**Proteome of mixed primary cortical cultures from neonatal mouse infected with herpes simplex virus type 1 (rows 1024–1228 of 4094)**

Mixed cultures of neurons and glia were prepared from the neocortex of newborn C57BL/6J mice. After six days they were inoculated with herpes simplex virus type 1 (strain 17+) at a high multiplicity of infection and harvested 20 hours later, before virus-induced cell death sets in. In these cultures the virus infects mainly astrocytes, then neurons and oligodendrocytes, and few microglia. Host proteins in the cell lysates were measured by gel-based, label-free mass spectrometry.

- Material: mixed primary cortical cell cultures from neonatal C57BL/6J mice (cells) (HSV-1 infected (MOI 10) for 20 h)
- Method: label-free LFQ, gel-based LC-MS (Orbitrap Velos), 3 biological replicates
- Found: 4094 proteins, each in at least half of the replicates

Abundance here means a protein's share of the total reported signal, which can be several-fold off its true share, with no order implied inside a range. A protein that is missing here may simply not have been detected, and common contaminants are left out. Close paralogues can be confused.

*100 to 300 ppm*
- Actl6a – Actin-like protein 6A
- Apeh – Acylamino-acid-releasing enzyme
- Apoe – Apolipoprotein E
- Dnajc5 – DnaJ homolog subfamily C member 5
- Dnajc8 – DnaJ homolog subfamily C member 8
- Ech1 – Delta(3,5)-Delta(2,4)-dienoyl-CoA isomerase, mitochondrial
- Eif1ax/Eif1a – Eukaryotic translation initiation factor 1A, X-chromosomal
- Eif3d – Eukaryotic translation initiation factor 3 subunit D
- Elavl3 – ELAV-like protein 3
- Gatd3 – Glutamine amidotransferase-like class 1 domain-containing protein 3, mitochondrial
- Naa15 – N-alpha-acetyltransferase 15, NatA auxiliary subunit
- Nbea – Neurobeachin
- Nit2 – Omega-amidase NIT2
- Pitpnb – Phosphatidylinositol transfer protein beta isoform
- Ppp1cc – Serine/threonine-protein phosphatase PP1-gamma catalytic subunit
- Rsu1 – Ras suppressor protein 1
- Sh3bgrl3 – SH3 domain-binding glutamic acid-rich-like protein 3
- Sirt2 – NAD-dependent protein deacetylase sirtuin-2
- Slc25a22 – Mitochondrial glutamate carrier 1
- Smarca4 – SWI/SNF-related matrix-associated actin-dependent regulator of chromatin subfamily A member 4
- Stx1b – Syntaxin-1B
- Tnpo1 – Transportin-1

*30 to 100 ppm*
- Aacs – Acetoacetyl-CoA synthetase
- Actr10 – Actin-related protein 10
- Adprh – ADP-ribosylhydrolase ARH1
- Adsl – Adenylosuccinate lyase
- Ahnak – AHNAK nucleoprotein
- Aimp1 – Aminoacyl tRNA synthase complex-interacting multifunctional protein 1
- Akr1b10 – aldose reductase
- Alad – Delta-aminolevulinic acid dehydratase
- Alcam – CD166 antigen
- Alyref/Alyref2 – THO complex subunit 4
- Amph – Amphiphysin
- Ankfy1 – Rabankyrin-5
- Anxa7 – Annexin A7
- Arf5 – ADP-ribosylation factor 5
- Arl8b – ADP-ribosylation factor-like protein 8B
- Arsa – Arylsulfatase A
- Asns – Asparagine synthetase [glutamine-hydrolyzing]
- Atp2b1 – Plasma membrane calcium-transporting ATPase 1
- Atp5mj – ATP synthase F(0) complex subunit j, mitochondrial
- Atp6v1d – V-type proton ATPase subunit D
- Atp6v1h – V-type proton ATPase subunit H
- Bag6 – Large proline-rich protein BAG6
- Bcat1 – Branched-chain-amino-acid aminotransferase, cytosolic
- Bzw2 – eIF5-mimic protein 1
- Cap2 – Adenylyl cyclase-associated protein 2
- Cdh2 – Cadherin-2
- Celf2 – CUGBP Elav-like family member 2
- Cenpv – Centromere protein V
- Cfl2 – Cofilin-2
- Cirbp – Cold-inducible RNA-binding protein
- Cnot1 – CCR4-NOT transcription complex subunit 1
- Cops2 – COP9 signalosome complex subunit 2
- Copz1 – Coatomer subunit zeta-1
- Cox6a1 – Cytochrome c oxidase subunit 6A1, mitochondrial
- Cox7c – Cytochrome c oxidase subunit 7C, mitochondrial
- Cpd – Carboxypeptidase D
- Cpne3 – Copine-3
- Cpsf6 – Cleavage and polyadenylation specificity factor subunit 6
- Crot – Peroxisomal carnitine O-octanoyltransferase
- Csde1 – Cold shock domain-containing protein E1
- Csnk2b – Casein kinase II subunit beta
- Ctps1 – CTP synthase 1
- Cttn – Src substrate cortactin
- Cyrib – CYFIP-related Rac1 interactor B
- Czib – CXXC motif containing zinc binding protein
- Dctn4 – Dynactin subunit 4
- Ddx23 – Probable ATP-dependent RNA helicase DDX23
- Dhodh – Dihydroorotate dehydrogenase (quinone), mitochondrial
- Dnajc13 – DnaJ heat shock protein family (Hsp40) member C13
- Eea1 – Early endosome antigen 1
- Eif1 – Eukaryotic translation initiation factor 1
- Eif3g – Eukaryotic translation initiation factor 3 subunit G
- Eif3h – Eukaryotic translation initiation factor 3 subunit H
- Eloc – Elongin-C
- Emc8 – ER membrane protein complex subunit 8
- Erc1 – ELKS/Rab6-interacting/CAST family member 1
- Etf1 – Eukaryotic peptide chain release factor subunit 1
- Ewsr1 – RNA-binding protein EWS
- Exog – Nuclease EXOG, mitochondrial
- Fam98b – Protein FAM98B
- Fbxo2 – F-box only protein 2
- Fkbp2 – Peptidyl-prolyl cis-trans isomerase FKBP2
- Flii – Protein flightless-1 homolog
- Fnta – Protein farnesyltransferase/geranylgeranyltransferase type-1 subunit alpha
- Fxr1 – RNA-binding protein FXR1
- G3bp1 – Ras GTPase-activating protein-binding protein 1
- Gart – Trifunctional purine biosynthetic protein adenosine-3
- Gclc – Glutamate--cysteine ligase catalytic subunit
- Gmfb – Glia maturation factor beta
- Gmps – GMP synthase [glutamine-hydrolyzing]
- Gnas – Guanine nucleotide-binding protein G(s) subunit alpha isoforms short
- Gng2 – Guanine nucleotide-binding protein G(I)/G(S)/G(O) subunit gamma-2
- Gspt1/Gspt2 – Eukaryotic peptide chain release factor GTP-binding subunit ERF3A
- Gstz1 – Maleylacetoacetate isomerase
- Hacd3 – Very-long-chain (3R)-3-hydroxyacyl-CoA dehydratase 3
- Hcfc1 – Host cell factor 1
- Hnrnpll – Heterogeneous nuclear ribonucleoprotein L-like
- Ipo4 – Importin-4
- Itga6 – Integrin alpha-6
- Klc1 – Kinesin light chain 1
- Kpna4 – Importin subunit alpha-3
- Lamtor3 – Ragulator complex protein LAMTOR3
- Lancl2 – LanC-like protein 2
- Lman1 – Protein ERGIC-53
- Lrrc47 – Leucine-rich repeat-containing protein 47
- Lsm2 – U6 snRNA-associated Sm-like protein LSm2
- Lsm3 – U6 snRNA-associated Sm-like protein LSm3
- Lsm8 – U6 snRNA-associated Sm-like protein LSm8
- Lss – Lanosterol synthase
- Luc7l2 – Putative RNA-binding protein Luc7-like 2
- M6pr – Cation-dependent mannose-6-phosphate receptor
- Mapk3 – Mitogen-activated protein kinase 3
- Mccc2 – Methylcrotonoyl-CoA carboxylase beta chain, mitochondrial
- Mcm2 – DNA replication licensing factor MCM2
- Mcm6 – DNA replication licensing factor MCM6
- Msra – Mitochondrial peptide methionine sulfoxide reductase
- Mtatp8 – ATP synthase F(0) complex subunit 8
- Myh14 – Myosin-14
- Myo5a – Unconventional myosin-Va
- Napa – Alpha-soluble NSF attachment protein
- Napb – Beta-soluble NSF attachment protein
- Nars1 – Asparagine--tRNA ligase, cytoplasmic
- Ncbp1 – Nuclear cap-binding protein subunit 1
- Ndufs6 – NADH dehydrogenase [ubiquinone] iron-sulfur protein 6, mitochondrial
- Nedd4 – E3 ubiquitin-protein ligase NEDD4
- Nfia – Nuclear factor 1 A-type
- Nova2 – RNA-binding protein Nova-2
- Npc1 – NPC intracellular cholesterol transporter 1
- Nsf – Vesicle-fusing ATPase
- Nucb1 – Nucleobindin-1
- Nudt3 – Diphosphoinositol polyphosphate phosphohydrolase 1
- Nup155 – Nuclear pore complex protein Nup155
- Pdlim5 – PDZ and LIM domain protein 5
- Pfas – Phosphoribosylformylglycinamidine synthase
- Pfdn2 – Prefoldin subunit 2
- Pgm2 – Phosphopentomutase
- Pigs – GPI-anchor transamidase component PIGS
- Pin1 – Peptidyl-prolyl cis-trans isomerase NIMA-interacting 1
- Plcb1 – 1-phosphatidylinositol 4,5-bisphosphate phosphodiesterase beta-1
- Pld3 – 5'-3' exonuclease PLD3
- Plgrkt – Plasminogen receptor (KT)
- Pmpca – Mitochondrial-processing peptidase subunit alpha
- Pnp – Purine nucleoside phosphorylase
- Ppih – Peptidyl-prolyl cis-trans isomerase H
- Ppp2r5e – Serine/threonine-protein phosphatase 2A 56 kDa regulatory subunit epsilon isoform
- Ppp3ca – Protein phosphatase 3 catalytic subunit alpha
- Ppp6c – Serine/threonine-protein phosphatase 6 catalytic subunit
- Prkar2b – cAMP-dependent protein kinase type II-beta regulatory subunit
- Prmt5 – Protein arginine N-methyltransferase 5
- Psmd4 – 26S proteasome non-ATPase regulatory subunit 4
- Psme3 – Proteasome activator complex subunit 3
- Ptpn11 – Tyrosine-protein phosphatase non-receptor type 11
- Purb – Transcriptional regulator protein Pur-beta
- Rangap1 – Ran GTPase-activating protein 1
- Rbm25 – RNA-binding protein 25
- Rcc1 – Regulator of chromosome condensation
- Rnh1 – Ribonuclease inhibitor
- Rpl17 – Large ribosomal subunit protein uL22
- Rpl28 – Large ribosomal subunit protein eL28
- Rpl38 – Large ribosomal subunit protein eL38
- Rps11 – Small ribosomal subunit protein uS17
- Rps23 – Small ribosomal subunit protein uS12
- Rps24 – Small ribosomal subunit protein eS24
- Rufy3 – Protein RUFY3
- S100a11 – Protein S100-A11
- Sart3 – Spliceosome associated factor 3, U4/U6 recycling protein
- Sec11a – Signal peptidase complex catalytic subunit SEC11A
- Septin8 – Septin-8
- Serbp1 – SERPINE1 mRNA-binding protein 1
- Sf3a2 – Splicing factor 3A subunit 2
- Sf3b2 – Splicing factor 3B subunit 2
- Sfxn5 – Sideroflexin-5
- Slc25a13 – Electrogenic aspartate/glutamate antiporter SLC25A13, mitochondrial
- Snrpb/Snrpn – Small nuclear ribonucleoprotein-associated protein B
- Snrpg – Small nuclear ribonucleoprotein G
- Sord – Sorbitol dehydrogenase
- Sptbn2 – Spectrin beta chain
- Srgap2 – SLIT-ROBO Rho GTPase-activating protein 2
- Ssr4 – Translocon-associated protein subunit delta
- Strbp – Spermatid perinuclear RNA-binding protein
- Stt3b – Dolichyl-diphosphooligosaccharide--protein glycosyltransferase subunit STT3B
- Stx12 – Syntaxin-12
- Suclg2 – Succinate--CoA ligase [GDP-forming] subunit beta, mitochondrial
- Sumo2 – Small ubiquitin-related modifier 2
- Tagln3 – Transgelin-3
- Tbcb – Tubulin-folding cofactor B
- Thy1 – Thy-1 membrane glycoprotein
- Timm44 – Mitochondrial import inner membrane translocase subunit TIM44
- Timm9 – Mitochondrial import inner membrane translocase subunit Tim9
- Tmed2 – Transmembrane emp24 domain-containing protein 2
- Tmod2 – Tropomodulin-2
- Tmx1 – Thioredoxin-related transmembrane protein 1
- Tomm40 – Mitochondrial import receptor subunit TOM40 homolog
- Tppp3 – Tubulin polymerization-promoting protein family member 3
- Tubb2a – Tubulin beta-2A chain
- Txndc12 – Thioredoxin domain-containing protein 12
- Uap1l1 – UDP-N-acetylhexosamine pyrophosphorylase-like protein 1
- Uba2 – SUMO-activating enzyme subunit 2
- Uchl3/Uchl4 – Ubiquitin carboxyl-terminal hydrolase isozyme L3
- Ugdh – UDP-glucose 6-dehydrogenase
- Usp9x – Ubiquitin carboxyl-terminal hydrolase 9X
- Vac14 – Protein VAC14 homolog
- Vbp1 – Prefoldin subunit 3